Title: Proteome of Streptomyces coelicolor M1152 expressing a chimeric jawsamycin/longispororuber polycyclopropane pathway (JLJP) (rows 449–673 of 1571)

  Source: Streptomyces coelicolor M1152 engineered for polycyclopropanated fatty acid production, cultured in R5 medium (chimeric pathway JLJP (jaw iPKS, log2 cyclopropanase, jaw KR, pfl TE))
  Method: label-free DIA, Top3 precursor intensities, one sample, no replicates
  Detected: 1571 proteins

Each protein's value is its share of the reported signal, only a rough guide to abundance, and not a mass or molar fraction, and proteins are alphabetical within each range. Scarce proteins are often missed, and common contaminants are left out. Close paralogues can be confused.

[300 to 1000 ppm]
  acpP – Acyl carrier protein [YILDHQA2]
  afsQ1 – Transcriptional regulatory protein AfsQ1 [VEDVPSSPTLIR2]
  ahpD – Alkyl hydroperoxide reductase AhpD [MNVIGNPGVDK2]
  argG – Argininosuccinate synthase [WVGSAVTGEVTLR2]
  argH – Argininosuccinate lyase [ELDELTDEQFAK2]
  aroA1 – 3-phosphoshikimate 1-carboxyvinyltransferase 1 [FLPPVATLADGAVR2]
  aroA2 – 3-phosphoshikimate 1-carboxyvinyltransferase 2 [APSEDIFVGGAGTPLR2]
  aroH – Phospho-2-dehydro-3-deoxyheptonate aldolase [RFDDVLDEVK2]
  dapA2 – 4-hydroxy-tetrahydrodipicolinate synthase 2 [GALALQGLPAGPLR2]
  f42a [VEAAGVQIIESR2]
  ftsY – Signal recognition particle receptor FtsY [SVVLGAADTFR2]
  grpE – Protein GrpE [SVAESLETTVAK2]
  hemL – Glutamate-1-semialdehyde 2,1-aminomutase [VMGGGFPAAAFGGR2]
  hflX [LYTLADTVGFVR2]
  ilvD – Dihydroxy-acid dehydratase [SIELLVDDAELTR2]
  jag [LMLDIAGYR2]
  lipA – Lipoyl synthase [SNLILGMGETR2]
  mca – Mycothiol S-conjugate amidase [LQGDAYIEENIHEVR3]
  mqnC – Cyclic dehypoxanthine futalosine synthase [ITPEEALDLYR2]
  murG – UDP-N-acetylglucosamine--N-acetylmuramyl-(pentapeptide) pyrophosphoryl-undecaprenol N-acetylglucosamine transferase [DADDLLVGMVYEAIAAR2]
  nadA – Quinolinate synthase A [WAIGTELNLVR2]
  pat – Putative phenylalanine aminotransferase [DAEVPDGVEFYR2]
  pckG – Phosphoenolpyruvate carboxykinase [TNLAMLEPTISGWTVETIGDDIAWMR3]
  prcA – Proteasome subunit alpha [LEVAVLDR2]
  prsH – Anti-sigma factor [LDFTLDEIEDLR2]
  psd – Phosphatidylserine decarboxylase proenzyme [APLAGTVTSVEHVPGGFVPAFNK3]
  ptsI – Phosphoenolpyruvate-protein phosphotransferase [ALLAGAGEYLAGR2]
  purQ – Phosphoribosylformylglycinamidine synthase subunit PurQ [FSPVMDTVIDQAK2]
  pyrG – CTP synthase [NIGIQPDAIVLR2]
  qcrB – Ubiquinol-cytochrome c reductase cytochrome b subunit [VADWADGR2]
  rbpA – RNA polymerase-binding protein RbpA [LVVTSYETDR2]
  rnc – Ribonuclease 3 [GLELGSFIR2]
  rpmI – 50S ribosomal protein L35 [LTGNAEMAPGDAAK2]
  rpsS – 30S ribosomal protein S19 [LGEFSPTR2]
  SCO0199 – Putative alcohol dehydrogenase [VVAIDVTDDK2]
  SCO0204 – Putative luxR family two-component response regulator [GQSLLDASATTK2]
  SCO0484 – Putative monooxygenase [EAGLLEEFFALAR2]
  SCO0884 – Probable oxidoreductase [AVDVPIAVAGSSLYGDGYK2]
  SCO1212 – Putative ligase [LDPDLLGR2]
  SCO1340 – Uncharacterized protein [NAAGVPLDAPTR2]
  SCO1545 – Putative acetyltransferase [LYESLGYETTR2]
  SCO1548 – Uncharacterized protein [GIFLDYGELESLTR3]
  SCO1563 – Putative acetyltransferase [IDPLVQTLDSVR2]
  SCO1623 – Uncharacterized protein [ALEFPEGR2]
  SCO1638 – Peptidyl-prolyl cis-trans isomerase [SIDKPEVDFPGGEPPADLEIK3]
  SCO1671 – Uncharacterized protein [VFADLLAAR2]
  SCO1702 – Putative transcriptional regulator [PLLSTDR2]
  SCO1831 – Putative oxidoreductase [ELDGLSADPEATR2]
  SCO1839 – Putative transcriptional regulator [MLSESGVTLR2]
  SCO1870 – Uncharacterized protein [WSYADGVLTGVAGSR2]
  SCO1919 – Uncharacterized protein [SATDGLVSELR2]
  SCO1952 – UPF0042 nucleotide-binding protein SCO1952 [IVFLESSDDALVR2]
  SCO1989 – Probable proline iminopeptidase [FLAELPPDAR2]
  SCO2011 – Putative branched chain amino acid transport ATP-binding protein [ALELLEFVGLAPK2]
  SCO2013 – Putative two-component system response regulator [VVIAEDEALIR2]
  SCO2014 – Pyruvate kinase [VEKPQAVENIEDIVAAFDGIMVAR3]
  SCO2015 – Putative nucleotidase [LTLFDFELVFER2]
  SCO2065 – Uncharacterized protein [FAPGGGSIELDAATR2]
  SCO2067 – Putative membrane protein [VVETPSTPDAWQK2]
  SCO2093 – Uncharacterized protein [NAGGVVTDDVIR2]
  SCO2129 – Uncharacterized protein [AEHTSSSITIEAAPADVMAVIADFAR3]
  SCO2196 – Putative integral membrane protein [GWTTTPAVAMNR2]
  SCO2300 – Uncharacterized protein [QELAITELSEIR2]
  SCO2532 – PhoH-like protein [IVITGDVTQVDLPGGTK2]
  SCO2590 – Putative glycosyltransferase [NDYLYAPDLAER2]
  SCO2778 – Hydroxymethylglutaryl-CoA lyase [WVPQLADAEDLYPR2]
  SCO2837 – Putative secreted protein [IEIYTPPYLYR2]
  SCO2847 – Putative oxidoreductase [TVATPDELFDR2]
  SCO2863 – Putative helicase [AALLDGLEWNVR2]
  SCO2884 – Putative cytochrome P450 [MEVTLALESLFGR2]
  SCO2949 – UDP-N-acetylglucosamine 1-carboxyvinyltransferase [LEGADLVIPDLR2]
  SCO2988 – UDP-glucose 4-epimerase [QVGESVDLPLHYYR3]
  SCO3050 – Uncharacterized protein [ALLGLPDVEAR2]
  SCO3058 – Putative dipeptidase [NIPDDVLER2]
  SCO3077 – Putative cystathionine beta-synthase [EVADEIVAVSDK2]
  SCO3145 – Putative secreted protein [ISAPGDQFAAR2]
  SCO3146 – Putative secreted protein [LQEIDLATGQK2]
  SCO3198 – Putative deoR-family transcriptional regulator [LDFEPDLAER2]
  SCO3647 – Uncharacterized protein [YPTSSLAWAR2]
  SCO3677 – Putative purine phosphoribosyltransferase [VLITDDVADTGK2]
  SCO3793 – Uncharacterized protein [GVDIYEVQAILTQFVAR2]
  SCO3800 – Putative acyl-CoA dehydrogenase [YEFDFETGELGER2]
  SCO3808 – Uncharacterized protein [TEGDPDLTAAILR2]
  SCO3831 – E1-alpha branched-chain alpha keto acid dehydrogenase [TDPAPLLPDTEPYR2]
  SCO3848 – Probable serine/threonine-protein kinase SCO3848 [VMDFGIAR2]
  SCO3887 – Putative partitioning or sporulation protein [ILGSLAPGEGPVLQK2]
  SCO3903 – Uncharacterized protein [SVSSIDGVYGLVGAR2]
  SCO3974 – Uncharacterized protein [ELVPAATVELTLR2]
  SCO4036 – Uncharacterized protein SCO4036 [VLAGVEAFR2]
  SCO4118 – Putative tetR-family transcriptional regulator [LLDILLEGLR2]
  SCO4231 – Putative lipoprotein [GDLTVPAGGSLVLGGK2]
  SCO4252 – Uncharacterized protein [NNVTLMPGVAK2]
  SCO4328 – Putative lipoprotein [SITVDQDETVR2]
  SCO4359 – Putative ABC transport system ATP-binding protein [AEVAGLDIAR2]
  SCO4505 – Cold shock protein [SLEENQQVSFDVTQGPK2]
  SCO4595 – Putative oxidoreductase [TEQADLLQAM(UniMod:35)FGR2]
  SCO4636 – UPF0336 protein SCO4636 [AAGQVIEDPQLGLDYSR2]
  SCO4637 – Uncharacterized protein [VVTDWTGDPGAVVEYGVR2]
  SCO4683 – Glutamate dehydrogenase [EIGYLFGQYR2]
  SCO4739 – Putative lipoprotein [ALTAAELEK2]
  SCO4779 – Serine/threonine protein kinase [ALLAAAVNPPAPPPTQVVR2]
  SCO4858 – Putative succinate dehydrogenase membrane subunit [PAGTLYR2]
  SCO4912 – Putative aldehyde dehydrogenase [ELEIAAADNLK2]
  SCO4913 – Putative aldehyde dehydrogenase [WSALPGAER2]
  SCO4930 – Putative enoyl-CoA hydratase [ELGLVDQLVPEGR2]
  SCO4957 – Putative membrane protein [GAMQLLAGTEAEGER2]
  SCO4963 – Putative ABC transporter ATP-binding protein [PGAIYAEGLVK2]
  SCO5024 – Putative oxidoreductase [AESPLTLLR2]
  SCO5059 – Polyphosphate glucokinase [GAPVDLDR2]
  SCO5114 – BldKC, putative ABC transport system integral membrane protein [NLGLDQPVTVQYWHFLAGIFTGR3]
  SCO5166 – Putative helicase [GTAITLVDWDDIPR2]
  SCO5257 – Methyltransferase [LPYDAYDAVLTATALHWFHAEPLADLYGR4]
  SCO5478 – Oligopeptide transport system integral membrane protein [TEQSVWPVLTER2]
  SCO5704 – Putative transcriptional termination/antitermination factor [LEAILPVQEQVPGETYPHGAR3]
  SCO5711 – Riboflavin biosynthesis protein [FETLDALLEQMAVDVDR2]
  SCO5972 – Uncharacterized protein [VEIPALPAR2]
  SCO5998 – Putative UDP-N-acetylglucosamine transferase [VLVEGPTR2]
  SCO6026 – Fatty acid oxidation complex alpha-subunit [AVSVIIENSLNQNR2]
  SCO6042 – Uncharacterized protein [SYDWYLLPDEDR2]
  SCO6065 – Putative secreted substrate-binding protein [LTLLESSPAENK2]
  SCO6531 – Putative ATP/GTP binding protein [LTTSADVTFQPGEGIK2]
  SCO6687 – Putative DNA-binding protein [TVEPVGWAPADALR2]
  SCO6731 – Putative thiolase [FPGLDPAAVDDIVLGVVGPVGDQGSDIAR3]
  SCO6732 – Putative fatty acid oxidative multifunctional enzyme [VLSLMDELTLTLPR2]
  SCO6960 – Uncharacterized protein [VDDSGEVTSVGLLLR2]
  SCO7073 – Uncharacterized protein [MLINVPETVVADALR2]
  SCO7271 – Putative ion channel subunit [VTSALVGASSPR2]
  SCO7417 – Putative cytochrome P450-family protein [MEAGVALPALYAR2]
  serC – Phosphoserine aminotransferase [LAPWLAEPTVVAADPGTHPEAR3]
  sigR – ECF RNA polymerase sigma factor SigR [ILTNTFINSYR2]
  tatA – Sec-independent protein translocase protein TatA [TIQAAPGDVTSSR2]
  trxA – Thioredoxin-1 [QIAPSLEAIAAEYGDK2]
  yidC – Membrane protein insertase YidC [INQPLLESAQK2]

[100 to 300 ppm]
  carA – Carbamoyl-phosphate synthase small chain [TPAVLVLEDGR2]
  cmk – Cytidylate kinase [VSAVSAVPEVR2]
  coaD – Phosphopantetheine adenylyltransferase [EVATWGGDVAHLVPPLVLEALTER3]
  cofD – 2-phospho-L-lactate transferase [IVVLAGGIGGAR2]
  cysA – Putative cystathionine gamma-lyase [LVEGATSFGGVR2]
  dmdR1 – DmdR1 protein [HLELTDEGR2]
  dnaJ2 – Chaperone protein DnaJ 2 [EINAAYEVLSDPQK2]
  dpsA [AHLESAGGALATGSATSETEAAAR3]
  galK – Galactokinase [DVPYADLDAALER2]
  gcvT – Aminomethyltransferase [ALGATMTDFAGWDMPLR2]
  glmU – Bifunctional protein GlmU [EIAGINNR2]
  hemH – Probable ferrochelatase [SLAELPAEVR2]
  menG – Demethylmenaquinone methyltransferase [VLDLAAGTATSSLPFAR2]
  mqnE – Aminodeoxyfutalosine synthase [AALPEVSLK2]
  mshD – Mycothiol acetyltransferase [AEPWFDPAGFFLAER2]
  msrA – Peptide methionine sulfoxide reductase MsrA [IAEDTIADVDASGLWPGK2]
  nadE – NH(3)-dependent NAD(+) synthetase [VLTVDIKPASDAALDALLAADVAFR3]
  nuoD2 – NADH-quinone oxidoreductase subunit D 2 [TWTQGTTFVTR2]
  orn – Oligoribonuclease [DMATLEGYLHYR2]
  pksC – Serine/threonine-protein kinase PksC [ALPPAVDALVAR2]
  purC – Phosphoribosylaminoimidazole-succinocarboxamide synthase [GYLTGSGLAEYDETR2]
  purD – Phosphoribosylamine--glycine ligase [EAGIPVFGPSGEAAR2]
  SCO0247 – Uncharacterized protein [DWAAEVEGWVR2]
  SCO0382 – UDP-glucose/GDP-mannose family dehydrogenase (Putative secreted protein) [ESPLVELAER2]
  SCO0387 – Putative bi-domain oxidoreductase [VLQLDDFVR2]
  SCO0395 – Putative epimerase/dehydratase [NATAFGFSPR2]
  SCO1147 – Putative ABC transporter transmembrane subunit [ATELASDTVAGLR2]
  SCO1517 – Putative secreted protein [TIGGMYATVK2]
  SCO1621 – Glycine betaine transport ATP-binding protein [SWPDELSGGMQQR2]
  SCO1654 – Putative two-component response regulator [VLLVDDQPLLR2]
  SCO1766 – Putative glycohydrolase [VAPVGLVPGLSDEQR2]
  SCO1850 – Putative chelatase [MVELPVGASEDR2]
  SCO1959 – Uncharacterized protein [PLDAQLADVR2]
  SCO1987 – Uncharacterized protein [LAFLAGSVPLDAAGK2]
  SCO2010 – Putative branched chain amino acid transport permease [TGAPAPGDASGLIGIPAGLGR2]
  SCO2371 – Pyruvate dehydrogenase E1 component [IIQELESVFR2]
  SCO2726 – Methylmalonic acid semialdehyde dehydrogenase [AVSFVGSTPIAR2]
  SCO2770 – Agmatinase [ELLEILR2]
  SCO2795 – Putative sugar binding secreted protein [AAEQIPTQVIGPK2]
  SCO2831 – Probable amino acid ABC transporter protein, ATP-binding component [DISDQVLMFDSGR2]
  SCO2855 – Uncharacterized protein [LLSSETSVPLDNPSLVR2]
  SCO3007 – Uncharacterized protein [TTLLSPFDSLIWER2]
  SCO3048 – Putative membrane protein [QTLDGQEALAFVR2]
  SCO3147 – Putative ABC transporter ATP-binding subunit [QWTPVGDLSGGER2]
  SCO3667 – Putative secreted solute-binding protein [SLIEALGGDPESSAK2]
  SCO3673 – Putative iron-sulphur-binding reductase [EIIAAVPGVR2]
  SCO3676 – Putative integral membrane protein [GVILAPNQTFLQMR2]
  SCO3824 – Putative ABC-transporter ATP-binding component [NLLVAEVQPEPDPVALTAR3]
  SCO3859 – Putative DNA-binding protein [LIDDLGLNQAR2]
  SCO4086 – Amidophosphoribosyltransferase [LVVVDDSIVR2]
  SCO4165 – Uncharacterized protein [ALIPGGTADR2]
  SCO4179 – UPF0678 fatty acid-binding protein-like protein SCO4179 [VVTPEDVER2]
  SCO4228 – Phosphate-specific transport system accessory protein PhoU [IVVTSLR2]
  SCO4256 – Putative hydrolytic protein [PGNVQIEPGR2]
  SCO4490 – Putative decarboxylase SCD69.10 [AEVDPYLEVGEIVDR2]
  SCO4548 – Putative integral membrane protein [PANAPPFLVDISEQGR2]
  SCO4583 – Putative polyprenyl diphosphate synthase [ASQILADLGPEAVR2]
  SCO4630 – Uncharacterized protein [GGPILPGPYDPDTNAHLFVHLR3]
  SCO4631 – Uncharacterized protein [RPTLESLNAVDPSAGLR3]
  SCO4828 – Betaine aldehyde dehydrogenase [VALELGGK2]
  SCO4916 – Putative phosphomannomutase [LAVAVPDAAEATGWR2]
  SCO5135 – Ferredoxin [DHPFVAALPPQNQ2]
  SCO5226 – Ribonucleoside-diphosphate reductase [VAAGLAEDDTVR2]
  SCO5393 – Putative ABC transporter ATP-binding subunit [VTGLALPR2]
  SCO5419 – Putative thioredoxin [QLSPVLER2]
  SCO5439 – DNA helicase [ILAPYVEDR2]
  SCO5552 – Putative regulator [VVAAVSVSGPIER2]
  SCO5662 – Aminodeoxyfutalosine deaminase [GIDEGAFMDAIEDAR2]
  SCO5679 – Putative aldehyde dehydrogenase [VIADAAVYDR2]
  SCO5783 – Uncharacterized protein [LVGGDTLIVIGTR2]
  SCO6003 – Putative DNA-binding protein [PAATFVLDEAAVR2]
  SCO6061 – Putative oxidoreductase [AELAPAEYAVLR2]
  SCO6084 – Putative DNA polymerase [LDAAHDATADALAAAR2]
  SCO6097 – Sulfate adenylyltransferase subunit 1 [LPVQYVIR2]
  SCO6155 – Pyruvate dehydrogenase [LYGVVGDSLNPVVDAVR2]
  SCO6199 – Secreted esterase [VDDLGSWVASK2]
  SCO6216 – Uncharacterized protein [GVGPVALETTIR2]
  SCO6445 – Putative inositol monophosphatase [LYAGPPEPGR2]
  SCO6482 – Uncharacterized protein [LLPEHFSEYEVR3]
  SCO6493 – Uncharacterized protein [AIPFYEGLAGGEALR2]
  SCO6622 – Putative ATP/GTP binding protein [TQFVLLDEQQVAYR2]
  SCO6658 – 6-phosphogluconate dehydrogenase [ADVDSLVELVDR2]
  SCO6800 – 2-amino-3-ketobutyrate coenzyme A ligase [VLDLLESADDLR2]
  SCO6979 – Probable solute-binding lipoprotein [VDGIAVTLAKPDALR3]
  SCO7057 – Putative esterase [FEPVDTGLSTVR2]
  SCO7286 – Putative oxidoreducatse [LPELSEDTLAAIR2]
  SCO7404 – Uncharacterized protein [VVYADNDPIVLR2]
  SCO7481 – Uncharacterized protein [VEELIVSNEVLQNFPADQLR3]
  scoF – Cold shock protein ScoF [ELQEGQAVTFDITQGQK2]
  sti1 – Subtilase-type protease inhibitor [EYAPVVVTVDGVWQGR2]
  thrB – Homoserine kinase [APAMPESTALVER2]
  trpC1 – Indole-3-glycerol phosphate synthase 1 [GPHDLIAYANEGADAVLVGESLVTGR3]